Title: hypothetical protein, conserved (Tb927.11.6430) in Trypanosoma brucei

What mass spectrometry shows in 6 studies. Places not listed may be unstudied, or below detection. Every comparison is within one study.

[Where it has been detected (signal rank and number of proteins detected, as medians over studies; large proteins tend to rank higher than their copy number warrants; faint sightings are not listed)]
• bloodstream form | no. 1200 of 3900 (1 study)
• cultured cells | no. 1700 of 3700 (4 studies, 1100 to 2200)

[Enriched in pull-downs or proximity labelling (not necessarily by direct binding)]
• PABP1-TurboID pull-down vs untagged wild-type control [streptavidin pull-downs of biotinylated proteins from Trypanosoma brucei bloodstream-form cells]: quantified only in PABP1 bait (n=3)